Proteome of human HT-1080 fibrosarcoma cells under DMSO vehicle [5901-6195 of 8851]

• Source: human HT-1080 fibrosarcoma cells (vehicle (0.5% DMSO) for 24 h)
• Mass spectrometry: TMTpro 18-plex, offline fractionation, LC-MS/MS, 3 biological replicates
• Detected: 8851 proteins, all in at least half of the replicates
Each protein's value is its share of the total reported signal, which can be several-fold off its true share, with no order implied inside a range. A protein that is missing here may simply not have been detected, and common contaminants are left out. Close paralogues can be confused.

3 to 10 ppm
• ABHD17B
• ABHD6
• ACP6
• ADAM19
• ADCY7
• ADGRL4
• AFF1
• AFF3
• AFTPH
• ALG11
• ALS2
• ANAPC10
• ANKRD42
• AP3M2
• ARHGAP10
• ARHGAP32
• ARL15
• ARLN
• ARNT
• ASXL1
• ATP9B
• AZI2
• B4GALT3
• BAK1
• BARD1
• BCKDK
• BCL6
• BCOR
• BDH2
• BLOC1S3
• BMP1
• BNC1
• BOLA1
• BORCS5
• BRAF
• BRD9
• BRWD1
• C15orf39
• C19orf25
• C1orf21
• C1orf43
• C1orf50
• C5orf24
• CACHD1
• CAMK1
• CARD10
• CARHSP1
• CCNDBP1
• CCNYL1
• CCP110
• CDPF1
• CDR2
• CDYL2
• CENPN
• CENPQ
• CEP152
• CEP164
• CEP78
• CGNL1
• CHST3
• CIR1
• CLMP
• CLN6
• CLOCK
• CLU
• CMC1
• CMIP
• CMTM3
• CMTR2
• CNIH3
• CNNM4
• CNRIP1
• CNTNAP3
• COMMD10
• CPAP
• CRIP2
• CWC25
• CYB5A
• DHX32
• DHX40
• DMXL1
• DNAH8
• DNER
• DPY19L4
• DTWD2
• DUSP11
• E2F7
• E9PCH4 readthrough, Rap guanine nucleotide exchange factor 6
• EI24
• ELF2
• ELMO1
• ENTPD5
• EPDR1
• EPHA4
• EPN2
• ESCO2
• ESRRA
• EXOC6B
• FABP4
• FADS1
• FAM169A
• FAM210B
• FAM234B
• FAM32A
• FBXO17
• FBXO9
• FCHSD2
• FGD6
• FIG4
• FOXD2
• FPGS
• FPGT
• FST
• GATAD1
• GDPD5
• GMEB2
• GNB1L
• GOLPH3L
• GON4L
• GORAB
• GPATCH1
• GPR180
• HMG20B
• HOXB9
• HSPA12A
• HSPA8
• HYCC1
• IDS
• IER5
• ING4
• ISOC2
• ITFG1
• ITM2C
• JADE3
• KAT5
• KCNN4
• KIAA0930
• KIFC3
• KPTN
• KRAS
• LCORL
• LDLRAP1
• LEPROT
• LIMK1
• LOX
• LRP6
• LRRC20
• LRRC8D
• MAGEC2
• MAP4K3
• MCC
• MDM2
• MED26
• MED7
• MEX3C
• MILR1
• MKNK1
• MLLT11
• MMGT1
• MROH1
• MRPL42
• MRPS14
• MRPS24
• MST1
• MTERF3
• MTFMT
• MTRF1L
• MYC
• NABP1
• NBEAL1
• NCKAP5L
• NEGR1
• NPR2
• NR2F6
• NSL1
• NSMAF
• NUBPL
• P3H2
• PAAT
• PACS2
• PARP10
• PDE10A
• PDE6D
• PEX6
• PHF21A
• PHKG2
• PIAS1
• PITPNM2
• PLCG2
• PLEKHA3
• PLEKHF2
• PLPP3
• PLXND1
• POLK
• POMT2
• POU2F1
• PPP2R5A
• PPP3CB
• PRKG1
• PTEN
• PTGR1
• PTOV1
• PTPRM
• PXMP4
• R3HCC1L
• R3HDM1
• RAB2B
• RABAC1
• RAD1
• RAD9A
• RBBP8
• RBL1
• REEP3
• REPIN1
• RERE
• REX1BD
• RNASEL
• RNF115
• RNF130
• RPS6KA5
• RPS6KB1
• RSPRY1
• RUFY3
• SCAI
• SCYL3
• SECISBP2
• SECISBP2L
• SELENOH
• SERPINB1
• SGO1
• SHROOM2
• SIAH2
• SIX4
• SKIL
• SLC25A44
• SLC25A52
• SLC37A4
• SLC49A4
• SLC5A6
• SLC66A2
• SLC6A8
• SNAP25
• SP3
• SPOP
• SPTLC3
• STIM2
• STK11
• STK17B
• TADA3
• TBC1D20
• TCF3
• TCP11L1
• TECPR2
• TENM4
• TFDP1
• TFPT
• TGIF1
• THBS2
• TIMM10B
• TK2
• TLE4
• TMCC1
• TMEM17
• TMEM263
• TMEM50A
• TNKS
• TP53
• TRDMT1
• TRPM7
• TSHZ3
• TTC14
• TTC7A
• TTC7B
• TUBA8
• UBE2F
• ULK3
• UNC93B1
• VAT1L
• WASHC2C
• WDR35
• WDR76
• WDR81
• WIPF2
• YIF1A
• YIF1B
• ZBTB33
• ZCRB1
• ZFHX4
• ZFP91
• ZFYVE27
• ZKSCAN8
• ZNF384
• ZNF618
• ZNF668
• ZNF773